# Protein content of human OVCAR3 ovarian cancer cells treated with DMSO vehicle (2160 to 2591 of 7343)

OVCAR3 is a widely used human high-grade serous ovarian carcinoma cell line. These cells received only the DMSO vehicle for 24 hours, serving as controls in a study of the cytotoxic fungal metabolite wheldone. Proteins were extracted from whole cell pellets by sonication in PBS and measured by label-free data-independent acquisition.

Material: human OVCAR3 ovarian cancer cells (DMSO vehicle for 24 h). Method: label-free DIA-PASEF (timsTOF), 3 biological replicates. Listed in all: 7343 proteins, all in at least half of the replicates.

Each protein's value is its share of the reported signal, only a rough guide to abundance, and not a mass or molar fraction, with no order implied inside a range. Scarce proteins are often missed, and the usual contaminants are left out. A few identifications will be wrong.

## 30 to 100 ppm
gene name	accession	protein
AAMP	Q13685	Angio-associated migratory cell protein
AARS1	P49588	Alanine--tRNA ligase, cytoplasmic
AATF	Q9NY61	Protein AATF
ABCE1	P61221	ATP-binding cassette sub-family E member 1
ABHD11	Q8NFV4	sn-1-specific diacylglycerol lipase ABHD11
ABI1	Q8IZP0	Abl interactor 1
ACADSB	P45954	Short/branched chain specific acyl-CoA dehydrogenase, mitochondrial
ACSL1	P33121	Long-chain-fatty-acid--CoA ligase 1
ACTN3	Q08043	Alpha-actinin-3
ACTR10	Q9NZ32	Actin-related protein 10
AFAP1L2	Q8N4X5	Actin filament-associated protein 1-like 2
AKAP17A	Q02040	A-kinase anchor protein 17A
ALG5	Q9Y673	Dolichyl-phosphate beta-glucosyltransferase
AMOTL2	Q9Y2J4	Angiomotin-like protein 2
AP1B1	Q10567	AP-1 complex subunit beta-1
AP1G1	O43747	AP-1 complex subunit gamma-1
AP2A2	O94973	AP-2 complex subunit alpha-2
APLP2	Q06481	Amyloid beta precursor like protein 2
APRT	P07741	Adenine phosphoribosyltransferase
ARCN1	P48444	Coatomer subunit delta
ARID1A	O14497	AT-rich interactive domain-containing protein 1A
ARID4B	Q4LE39	AT-rich interactive domain-containing protein 4B
ARMC1	Q9NVT9	Armadillo repeat-containing protein 1
ARPC5L	Q9BPX5	Actin-related protein 2/3 complex subunit 5-like protein
ATF1	P18846	Cyclic AMP-dependent transcription factor ATF-1
ATOX1	O00244	Copper transport protein ATOX1
ATP1B1	P05026	Sodium/potassium-transporting ATPase subunit beta-1
ATP6V0A1	Q93050	V-type proton ATPase 116 kDa subunit a 1
ATP6V1E1	P36543	V-type proton ATPase subunit E 1
ATRX	P46100	Transcriptional regulator ATRX
ATXN3	P54252	Ataxin-3
AURKA	O14965	Aurora kinase A
B3GAT3	O94766	Galactosylgalactosylxylosylprotein 3-beta-glucuronosyltransferase 3
B4GALT1	P15291	Beta-1,4-galactosyltransferase 1
B4GALT4	O60513	Beta-1,4-galactosyltransferase 4
BAZ2A	Q9UIF9	Bromodomain adjacent to zinc finger domain protein 2A
BCAP29	Q9UHQ4	B-cell receptor-associated protein 29
BCS1L	Q9Y276	Mitochondrial chaperone BCS1
BLOC1S6	Q9UL45	Biogenesis of lysosome-related organelles complex 1 subunit 6
BPHL	Q86WA6	Serine hydrolase BPHL
BPTF	Q12830	Nucleosome-remodeling factor subunit BPTF
BUD31	P41223	Protein BUD31 homolog
BZW2	Q9Y6E2	eIF5-mimic protein 1
C11orf98	E9PRG8	Uncharacterized protein C11orf98
C8orf82	Q6P1X6	UPF0598 protein C8orf82
CARHSP1	Q9Y2V2	Calcium-regulated heat-stable protein 1
CCDC124	Q96CT7	Coiled-coil domain-containing protein 124
CCDC6	Q16204	Coiled-coil domain-containing protein 6
CCDC90B	Q9GZT6	Coiled-coil domain-containing protein 90B, mitochondrial
CCDC91	Q7Z6B0	Coiled-coil domain-containing protein 91
CD276	Q5ZPR3	CD276 antigen
CD46	P15529	Membrane cofactor protein
CD47	Q08722	Leukocyte surface antigen CD47
CDC73	Q6P1J9	Parafibromin
CDH2	P19022	Cadherin-2
CELF1	Q92879	CUGBP Elav-like family member 1
CHAF1B	Q13112	Chromatin assembly factor 1 subunit B
CHD3	Q12873	Chromodomain-helicase-DNA-binding protein 3
CKB	P12277	Creatine kinase B-type
CLK2	P49760	Dual specificity protein kinase CLK2
CLTB	P09497	Clathrin light chain B
CMSS1	Q9BQ75	Protein CMSS1
CNDP2	Q96KP4	Cytosolic non-specific dipeptidase
CNP	P09543	2',3'-cyclic-nucleotide 3'-phosphodiesterase
COIL	P38432	Coilin
COMMD1	Q8N668	COMM domain-containing protein 1
COPS4	Q9BT78	COP9 signalosome complex subunit 4
COX15	Q7KZN9	Heme A synthase COX15
CREG1	O75629	Protein CREG1
CRIP2	P52943	Cysteine-rich protein 2
CSNK2A2	P19784	Casein kinase II subunit alpha'
CSRP1	P21291	Cysteine and glycine-rich protein 1
CTSA	P10619	Lysosomal protective protein
CUSTOS	Q96C57	Protein CUSTOS
CYBC1	Q9BQA9	Cytochrome b-245 chaperone 1
CYP7B1	O75881	Cytochrome P450 7B1
DAXX	Q9UER7	Death domain-associated protein 6
DCAKD	Q8WVC6	Dephospho-CoA kinase domain-containing protein
DCLK1	O15075	Serine/threonine-protein kinase DCLK1
DENR	O43583	Density-regulated protein
DHRS1	Q96LJ7	Dehydrogenase/reductase SDR family member 1
DHX8	Q14562	ATP-dependent RNA helicase DHX8
DIAPH1	O60610	Protein diaphanous homolog 1
DMAP1	Q9NPF5	DNA methyltransferase 1-associated protein 1
DNAJC10	Q8IXB1	DnaJ homolog subfamily C member 10
DNAJC19	Q96DA6	Mitochondrial import inner membrane translocase subunit TIM14
DNM2	P50570	Dynamin-2
DPP3	Q9NY33	Dipeptidyl peptidase 3
DSC2	Q02487	Desmocollin-2
DTYMK	P23919	Thymidylate kinase
DYNLL2	Q96FJ2	Dynein light chain 2, cytoplasmic
ECE1	P42892	Endothelin-converting enzyme 1
EDF1	O60869	Endothelial differentiation-related factor 1
EEFSEC	P57772	Selenocysteine-specific elongation factor
EHD4	Q9H223	EH domain-containing protein 4
EHF	Q9NZC4	ETS homologous factor
EIF2B3	Q9NR50	Translation initiation factor eIF2B subunit gamma
EIF4B	P23588	Eukaryotic translation initiation factor 4B
ELAC2	Q9BQ52	Zinc phosphodiesterase ELAC protein 2
EML1	O00423	Echinoderm microtubule-associated protein-like 1
EPB41L2	O43491	Band 4.1-like protein 2
ERC1	Q8IUD2	ELKS/Rab6-interacting/CAST family member 1
ERG28	Q9UKR5	Ergosterol biosynthetic protein 28 homolog
ERGIC2	Q96RQ1	Endoplasmic reticulum-Golgi intermediate compartment protein 2
ERLIN1	O75477	Erlin-1
ERLIN2	O94905	Erlin-2
ESD	P10768	S-formylglutathione hydrolase
ESRP1	Q6NXG1	Epithelial splicing regulatory protein 1
ETHE1	O95571	Persulfide dioxygenase ETHE1, mitochondrial
EXD2	Q9NVH0	Exonuclease 3'-5' domain-containing protein 2
EXOG	Q9Y2C4	Nuclease EXOG, mitochondrial
EXOSC3	Q9NQT5	Exosome complex component RRP40
EXOSC4	Q9NPD3	Exosome complex component RRP41
EXOSC5	Q9NQT4	Exosome complex component RRP46
EXOSC9	Q06265	Exosome complex component RRP45
FAM174B	Q3ZCQ3	Membrane protein FAM174B
FAM98A	Q8NCA5	Protein FAM98A
FASTKD3	Q14CZ7	FAST kinase domain-containing protein 3, mitochondrial
FIBP	O43427	Acidic fibroblast growth factor intracellular-binding protein
FLAD1	Q8NFF5	FAD synthase
FLII	Q13045	Protein flightless-1 homolog
FOXRED1	Q96CU9	FAD-dependent oxidoreductase domain-containing protein 1
GADD45GIP1	Q8TAE8	Large ribosomal subunit protein mL64
GALNT1	Q10472	Polypeptide N-acetylgalactosaminyltransferase 1
GATAD2A	Q86YP4	Transcriptional repressor p66-alpha
GATB	O75879	Glutamyl-tRNA(Gln) amidotransferase subunit B, mitochondrial
GBF1	Q92538	Golgi-specific brefeldin A-resistance guanine nucleotide exchange factor 1
GFPT1	Q06210	Glutamine--fructose-6-phosphate aminotransferase [isomerizing] 1
GLCE	O94923	D-glucuronyl C5-epimerase
GLDC	P23378	Glycine dehydrogenase (decarboxylating), mitochondrial
GLMP	Q8WWB7	Glycosylated lysosomal membrane protein
GMPR2	Q9P2T1	GMP reductase 2
GNA13	Q14344	Guanine nucleotide-binding protein subunit alpha-13
GNS	P15586	N-acetylglucosamine-6-sulfatase
GOLGA5	Q8TBA6	Golgin subfamily A member 5
GON4L	Q3T8J9	GON-4-like protein
GPAT4	Q86UL3	Glycerol-3-phosphate acyltransferase 4
GPC6	Q9Y625	Glypican-6
GPX8	Q8TED1	Probable glutathione peroxidase 8
GTF2A1	P52655	Transcription initiation factor IIA subunit 1
GTF2H2	Q13888	General transcription factor IIH subunit 2
HAPLN1	P10915	Hyaluronan and proteoglycan link protein 1
HELLS	Q9NRZ9	Lymphoid-specific helicase
HIGD2A	Q9BW72	HIG1 domain family member 2A, mitochondrial
HIP1	O00291	Huntingtin-interacting protein 1
HMGCS1	Q01581	Hydroxymethylglutaryl-CoA synthase, cytoplasmic
HMGN5	P82970	High mobility group nucleosome-binding domain-containing protein 5
HSPA6	P17066	Heat shock 70 kDa protein 6
IER3IP1	Q9Y5U9	Immediate early response 3-interacting protein 1
INCENP	Q9NQS7	Inner centromere protein
INTS11	Q5TA45	Integrator complex subunit 11
IRF2BP1	Q8IU81	Interferon regulatory factor 2-binding protein 1
ISG20L2	Q9H9L3	Interferon-stimulated 20 kDa exonuclease-like 2
IST1	P53990	IST1 homolog
ISYNA1	Q9NPH2	Inositol-3-phosphate synthase 1
ITGB4	P16144	Integrin beta-4
IVD	P26440	Isovaleryl-CoA dehydrogenase, mitochondrial
JAK2	O60674	Tyrosine-protein kinase JAK2
KATNB1	Q9BVA0	Katanin p80 WD40 repeat-containing subunit B1
KDM2A	Q9Y2K7	Lysine-specific demethylase 2A
KIAA0319L	Q8IZA0	Dyslexia-associated protein KIAA0319-like protein
KIDINS220	Q9ULH0	Kinase D-interacting substrate of 220 kDa
KIF1B	O60333	Kinesin-like protein KIF1B
KIF5B	P33176	Kinesin-1 heavy chain
KNL1	Q8NG31	Outer kinetochore KNL1 complex subunit KNL1
KPNA3	O00505	Importin subunit alpha-4
KPNA6	O60684	Importin subunit alpha-7
LACTB2	Q53H82	Endoribonuclease LACTB2
LAMB2	P55268	Laminin subunit beta-2
LAMTOR5	O43504	Ragulator complex protein LAMTOR5
LARP1	Q6PKG0	La-related protein 1
LGR4	Q9BXB1	Leucine-rich repeat-containing G-protein coupled receptor 4
LRWD1	Q9UFC0	Leucine-rich repeat and WD repeat-containing protein 1
LSM4	Q9Y4Z0	U6 snRNA-associated Sm-like protein LSm4
LSR	Q86X29	Lipolysis-stimulated lipoprotein receptor
LTA4H	P09960	Leukotriene A-4 hydrolase
MACO1	Q8N5G2	Macoilin
MAD2L1	Q13257	Mitotic spindle assembly checkpoint protein MAD2A
MAIP1	Q8WWC4	m-AAA protease-interacting protein 1, mitochondrial
MAN1A2	O60476	Mannosyl-oligosaccharide 1,2-alpha-mannosidase IB
MAOA	P21397	Amine oxidase [flavin-containing] A
MAPK1	P28482	Mitogen-activated protein kinase 1
MAPK3	P27361	Mitogen-activated protein kinase 3
MARCKS	P29966	Myristoylated alanine-rich C-kinase substrate
MARS2	Q96GW9	Methionine--tRNA ligase, mitochondrial
MAX	P61244	Protein max
MCAT	Q8IVS2	Malonyl-CoA-acyl carrier protein transacylase, mitochondrial
MEAK7	Q6P9B6	MTOR-associated protein MEAK7
MECP2	P51608	Methyl-CpG-binding protein 2
MED15	Q96RN5	Mediator of RNA polymerase II transcription subunit 15
MED28	Q9H204	Mediator of RNA polymerase II transcription subunit 28
MEOX1	P50221	Homeobox protein MOX-1
MFF	Q9GZY8	Mitochondrial fission factor
MFSD5	Q6N075	Molybdate-anion transporter
MGA	Q8IWI9	MAX gene-associated protein
MGAT2	Q10469	Alpha-1,6-mannosyl-glycoprotein 2-beta-N-acetylglucosaminyltransferase
MGME1	Q9BQP7	Mitochondrial genome maintenance exonuclease 1
MISP	Q8IVT2	Mitotic interactor and substrate of PLK1
MKRN2	Q9H000	E3 ubiquitin-protein ligase makorin-2
MMUT	P22033	Methylmalonyl-CoA mutase, mitochondrial
MPC2	O95563	Mitochondrial pyruvate carrier 2
MPZL1	O95297	Myelin protein zero-like protein 1
MRPL10	Q7Z7H8	Large ribosomal subunit protein uL10m
MRPL14	Q6P1L8	Large ribosomal subunit protein uL14m
MRPL20	Q9BYC9	Large ribosomal subunit protein bL20m
MRPL40	Q9NQ50	Large ribosomal subunit protein mL40
MRPL48	Q96GC5	Large ribosomal subunit protein mL48
MRPL57	Q9BQC6	Large ribosomal subunit protein mL63
MRPS12	O15235	Small ribosomal subunit protein uS12m
MRPS18A	Q9NVS2	Large ribosomal subunit protein mL66
MRPS25	P82663	Small ribosomal subunit protein mS25
MRPS6	P82932	Small ribosomal subunit protein bS6m
MRRF	Q96E11	Ribosome-recycling factor, mitochondrial
MTARC2	Q969Z3	Mitochondrial amidoxime reducing component 2
MTFR1L	Q9H019	Mitochondrial fission regulator 1-like
MTPAP	Q9NVV4	Poly(A) RNA polymerase, mitochondrial
MYCBP	Q99417	c-Myc-binding protein
MYH3	P11055	Myosin-3
MYL9	P24844	Myosin regulatory light polypeptide 9
MYO1B	O43795	Unconventional myosin-Ib
MYO5A	Q9Y4I1	Unconventional myosin-Va
NAA50	Q9GZZ1	N-alpha-acetyltransferase 50
NAE1	Q13564	NEDD8-activating enzyme E1 regulatory subunit
NAP1L4	Q99733	Nucleosome assembly protein 1-like 4
NCAM1	P13591	Neural cell adhesion molecule 1
NCBP2AS2	Q69YL0	Protein NCBP2AS2
NCS1	P62166	Neuronal calcium sensor 1
NDUFA11	Q86Y39	NADH dehydrogenase [ubiquinone] 1 alpha subcomplex subunit 11
NDUFAF3	Q9BU61	NADH dehydrogenase [ubiquinone] 1 alpha subcomplex assembly factor 3
NDUFAF6	Q330K2	NADH dehydrogenase (ubiquinone) complex I, assembly factor 6
NDUFB7	P17568	NADH dehydrogenase [ubiquinone] 1 beta subcomplex subunit 7
NDUFS5	O43920	NADH dehydrogenase [ubiquinone] iron-sulfur protein 5
NDUFV3	P56181	NADH dehydrogenase [ubiquinone] flavoprotein 3, mitochondrial
NECTIN2	Q92692	Nectin-2
NEDD4L	Q96PU5	E3 ubiquitin-protein ligase NEDD4-like
NEK6	Q9HC98	Serine/threonine-protein kinase Nek6
NELFA	Q9H3P2	Negative elongation factor A
NELFB	Q8WX92	Negative elongation factor B
NEXN	Q0ZGT2	Nexilin
NFIC	P08651	Nuclear factor 1 C-type
NHERF2	Q15599	Na(+)/H(+) exchange regulatory cofactor NHE-RF2
NHSL3	Q9P206	NHS-like protein 3
NIT2	Q9NQR4	Omega-amidase NIT2
NKRF	O15226	NF-kappa-B-repressing factor
NLE1	Q9NVX2	Notchless protein homolog 1
NOM1	Q5C9Z4	Nucleolar MIF4G domain-containing protein 1
NPLOC4	Q8TAT6	Nuclear protein localization protein 4 homolog
NRAS	P01111	GTPase NRas
NRM	Q8IXM6	Nurim
NSFL1C	Q9UNZ2	NSFL1 cofactor p47
NSUN4	Q96CB9	5-cytosine rRNA methyltransferase NSUN4
NT5C3A	Q9H0P0	Cytosolic 5'-nucleotidase 3A
NT5DC2	Q9H857	5'-nucleotidase domain-containing protein 2
NTHL1	P78549	Endonuclease III-like protein 1
NUP214	P35658	Nuclear pore complex protein Nup214
NUP58	Q9BVL2	Nucleoporin p58/p45
OGFOD3	Q6PK18	2-oxoglutarate and iron-dependent oxygenase domain-containing protein 3
OMA1	Q96E52	Metalloendopeptidase OMA1, mitochondrial
OTUB1	Q96FW1	Ubiquitin thioesterase OTUB1
PAK1	Q13153	Serine/threonine-protein kinase PAK 1
PAK1IP1	Q9NWT1	p21-activated protein kinase-interacting protein 1
PAM16	Q9Y3D7	Mitochondrial import inner membrane translocase subunit TIM16
PCID2	Q5JVF3	PCI domain-containing protein 2
PCNP	Q8WW12	PEST proteolytic signal-containing nuclear protein
PCYOX1L	Q8NBM8	Prenylcysteine oxidase 1-like
PCYT1A	P49585	Choline-phosphate cytidylyltransferase A
PDCD4	Q53EL6	Programmed cell death protein 4
PDLIM7	Q9NR12	PDZ and LIM domain protein 7
PDPR	Q8NCN5	Pyruvate dehydrogenase phosphatase regulatory subunit, mitochondrial
PFKP	Q01813	ATP-dependent 6-phosphofructokinase, platelet type
PHF3	Q92576	PHD finger protein 3
PICALM	Q13492	Phosphatidylinositol-binding clathrin assembly protein
PIGO	Q8TEQ8	GPI ethanolamine phosphate transferase 3, catalytic subunit
PIP4K2C	Q8TBX8	Phosphatidylinositol 5-phosphate 4-kinase type-2 gamma
PLAA	Q9Y263	Phospholipase A-2-activating protein
PLK1	P53350	Serine/threonine-protein kinase PLK1
PLOD3	O60568	Multifunctional procollagen lysine hydroxylase and glycosyltransferase LH3
PLP2	Q04941	Proteolipid protein 2
POFUT2	Q9Y2G5	GDP-fucose protein O-fucosyltransferase 2
POLG2	Q9UHN1	DNA polymerase subunit gamma-2
POLR1D	P0DPB6	DNA-directed RNA polymerases I and III subunit RPAC2
POLR2H	P52434	DNA-directed RNA polymerases I, II, and III subunit RPABC3
PPAN	Q9NQ55	Suppressor of SWI4 1 homolog
PPFIBP1	Q86W92	Liprin-beta-1
PPID	Q08752	Peptidyl-prolyl cis-trans isomerase D
PPM1G	O15355	Protein phosphatase 1G
PPP2R5C	Q13362	Serine/threonine-protein phosphatase 2A 56 kDa regulatory subunit gamma isoform
PRAF2	O60831	PRA1 family protein 2
PREB	Q9HCU5	Guanine nucleotide-exchange factor SEC12
PRKACA	P17612	cAMP-dependent protein kinase catalytic subunit alpha
PRKAG1	P54619	5'-AMP-activated protein kinase subunit gamma-1
PRKAR1A	P10644	cAMP-dependent protein kinase type I-alpha regulatory subunit
PRPSAP2	O60256	Phosphoribosyl pyrophosphate synthase-associated protein 2
PRRC1	Q96M27	Protein PRRC1
PSMB8	P28062	Proteasome subunit beta type-8
PSMD14	O00487	26S proteasome non-ATPase regulatory subunit 14
PUM1	Q14671	Pumilio homolog 1
PURB	Q96QR8	Transcriptional regulator protein Pur-beta
RAB11FIP1	Q6WKZ4	Rab11 family-interacting protein 1
RAB19	A4D1S5	Ras-related protein Rab-19
RAB25	P57735	Ras-related protein Rab-25
RAB35	Q15286	Ras-related protein Rab-35
RAB3GAP1	Q15042	Rab3 GTPase-activating protein catalytic subunit
RAB6B	Q9NRW1	Ras-related protein Rab-6B
RAB6D/RAB6C	Q53S08	Ras-related protein Rab-6D
RAB9A	P51151	Ras-related protein Rab-9A
RANGAP1	P46060	Ran GTPase-activating protein 1
RARS2	Q5T160	Probable arginine--tRNA ligase, mitochondrial
RBFOX2/RBFOX1	O43251	RNA binding protein fox-1 homolog 2
RBM22	Q9NW64	Pre-mRNA-splicing factor RBM22
RBM34	P42696	RNA-binding protein 34
RBX1	P62877	E3 ubiquitin-protein ligase RBX1
RCC1L	Q96I51	RCC1-like G exchanging factor-like protein
RCL1	Q9Y2P8	RNA 3'-terminal phosphate cyclase-like protein
RCN2	Q14257	Reticulocalbin-2
RDH14	Q9HBH5	Retinol dehydrogenase 14
RFC3	P40938	Replication factor C subunit 3
RMDN1	Q96DB5	Regulator of microtubule dynamics protein 1
RMDN3	Q96TC7	Regulator of microtubule dynamics protein 3
RMND1	Q9NWS8	Required for meiotic nuclear division protein 1 homolog
RNF2	Q99496	E3 ubiquitin-protein ligase RING2
RNH1	P13489	Ribonuclease inhibitor
RPL26L1	Q9UNX3	Ribosomal protein uL24-like
RPL37	P61927	Large ribosomal subunit protein eL37
RPP30	P78346	Ribonuclease P protein subunit p30
RPRD2	Q5VT52	Regulation of nuclear pre-mRNA domain-containing protein 2
RPS6KA1	Q15418	Ribosomal protein S6 kinase alpha-1
RRAS	P10301	Ras-related protein R-Ras
RUSF1	Q96GQ5	RUS family member 1
S100A16	Q96FQ6	Protein S100-A16
SARS1	P49591	Serine--tRNA ligase, cytoplasmic
SCAF11	Q99590	Protein SCAF11
SCAMP1	O15126	Secretory carrier-associated membrane protein 1
SDAD1	Q9NVU7	Protein SDA1 homolog
SDHC	Q99643	Succinate dehydrogenase cytochrome b560 subunit, mitochondrial
SDHD	O14521	Succinate dehydrogenase [ubiquinone] cytochrome b small subunit, mitochondrial
SEPTIN2	Q15019	Septin-2
SFXN2	Q96NB2	Sideroflexin-2
SH3GLB1	Q9Y371	Endophilin-B1
SKIC8	Q9GZS3	Superkiller complex protein 8
SLC27A4	Q6P1M0	Long-chain fatty acid transport protein 4
SLC30A6	Q6NXT4	Zinc transporter 6
SLC30A9	Q6PML9	Proton-coupled zinc antiporter SLC30A9, mitochondrial
SLC5A3	P53794	Sodium/myo-inositol cotransporter
SLC7A1	P30825	High affinity cationic amino acid transporter 1
SLFN5	Q08AF3	Schlafen family member 5
SLMAP	Q14BN4	Sarcolemmal membrane-associated protein
SMC4	Q9NTJ3	Structural maintenance of chromosomes protein 4
SMIM11	P58511	Small integral membrane protein 11
SMNDC1	O75940	Survival of motor neuron-related-splicing factor 30
SNAP29	O95721	Synaptosomal-associated protein 29
SNIP1	Q8TAD8	Smad nuclear-interacting protein 1
SNTB2	Q13425	Beta-2-syntrophin
SP3	Q02447	Transcription factor Sp3
SPATS2L	Q9NUQ6	SPATS2-like protein
SPOCK2	Q92563	Testican-2
SRI	P30626	Sorcin
SSR3	Q9UNL2	Translocon-associated protein subunit gamma
SSU72	Q9NP77	RNA polymerase II subunit A C-terminal domain phosphatase SSU72
ST13	P50502	Hsc70-interacting protein
ST14	Q9Y5Y6	Suppressor of tumorigenicity 14 protein
STAG1	Q8WVM7	Cohesin subunit SA-1
STRN	O43815	Striatin
STX12	Q86Y82	Syntaxin-12
SUMO1	P63165	Small ubiquitin-related modifier 1
SUPV3L1	Q8IYB8	ATP-dependent RNA helicase SUPV3L1, mitochondrial
SUV39H1	O43463	Histone-lysine N-methyltransferase SUV39H1
SYF2	O95926	Pre-mRNA-splicing factor SYF2
SYNE1	Q8NF91	Nesprin-1
SYNGR2	O43760	Synaptogyrin-2
SYNM	O15061	Synemin
SYPL1	Q16563	Synaptophysin-like protein 1
TADA2B	Q86TJ2	Transcriptional adapter 2-beta
TAF6	P49848	Transcription initiation factor TFIID subunit 6
TAMM41	Q96BW9	Phosphatidate cytidylyltransferase, mitochondrial
TBC1D4	O60343	TBC1 domain family member 4
TBCB	Q99426	Tubulin-folding cofactor B
TCEA1	P23193	Transcription elongation factor A protein 1
THOC1	Q96FV9	THO complex subunit 1
TIMM8B	Q9Y5J9	Mitochondrial import inner membrane translocase subunit Tim8 B
TMA16	Q96EY4	Translation machinery-associated protein 16
TMEM161A	Q9NX61	Transmembrane protein 161A
TMEM214	Q6NUQ4	Transmembrane protein 214
TMEM30A	Q9NV96	Cell cycle control protein 50A
TMEM38A	Q9H6F2	Trimeric intracellular cation channel type A
TMEM41A	Q96HV5	Transmembrane protein 41A
TMEM41B	Q5BJD5	Transmembrane protein 41B
TMEM65	Q6PI78	Transmembrane protein 65
TMEM70	Q9BUB7	Transmembrane protein 70, mitochondrial
TMEM87A	Q8NBN3	Transmembrane protein 87A
TONSL	Q96HA7	Tonsoku-like protein
TP53	P04637	Cellular tumor antigen p53
TRABD	Q9H4I3	TraB domain-containing protein
TVP23B	Q9NYZ1	Golgi apparatus membrane protein TVP23 homolog B
TXLNA	P40222	Alpha-taxilin
UBA5	Q9GZZ9	Ubiquitin-like modifier-activating enzyme 5
UBAP2	Q5T6F2	Ubiquitin-associated protein 2
UBE2O	Q9C0C9	(E3-independent) E2 ubiquitin-conjugating enzyme
UBP1	Q9NZI7	Upstream-binding protein 1
UBXN1	Q04323	UBX domain-containing protein 1
UGDH	O60701	UDP-glucose 6-dehydrogenase
USP22	Q9UPT9	Ubiquitin carboxyl-terminal hydrolase 22
USP8	P40818	Ubiquitin carboxyl-terminal hydrolase 8
USP9X	Q93008	Ubiquitin carboxyl-terminal hydrolase 9X
UTP25	Q68CQ4	U3 small nucleolar RNA-associated protein 25 homolog
VPS26A	O75436	Vacuolar protein sorting-associated protein 26A
VPS53	Q5VIR6	Vacuolar protein sorting-associated protein 53 homolog
VPS72	Q15906	Vacuolar protein sorting-associated protein 72 homolog
VRK2	Q86Y07	Serine/threonine-protein kinase VRK2
VTI1A	Q96AJ9	Vesicle transport through interaction with t-SNAREs homolog 1A
VWA8	A3KMH1	von Willebrand factor A domain-containing protein 8
WARS1	P23381	Tryptophan--tRNA ligase, cytoplasmic
WDR11	Q9BZH6	WD repeat-containing protein 11
WDR33	Q9C0J8	pre-mRNA 3' end processing protein WDR33
WDR74	Q6RFH5	WD repeat-containing protein 74
WDR77	Q9BQA1	Methylosome protein WDR77
WLS	Q5T9L3	Protein wntless homolog
XPR1	Q9UBH6	Solute carrier family 53 member 1
YAP1	P46937	Transcriptional coactivator YAP1
YEATS4	O95619	YEATS domain-containing protein 4
YTHDF2	Q9Y5A9	YTH domain-containing family protein 2
YTHDF3	Q7Z739	YTH domain-containing family protein 3
ZC3H13	Q5T200	Zinc finger CCCH domain-containing protein 13
ZC3H18	Q86VM9	Zinc finger CCCH domain-containing protein 18
ZC3HAV1	Q7Z2W4	Zinc finger CCCH-type antiviral protein 1
ZCCHC8	Q6NZY4	Zinc finger CCHC domain-containing protein 8
ZFHX4	Q86UP3	Zinc finger homeobox protein 4
ZNF148	Q9UQR1	Zinc finger protein 148
ZNF512B	Q96KM6	Zinc finger protein 512B
ZNF622	Q969S3	Cytoplasmic 60S subunit biogenesis factor ZNF622
ZNF644	Q9H582	Zinc finger protein 644
ZRANB2	O95218	Zinc finger Ran-binding domain-containing protein 2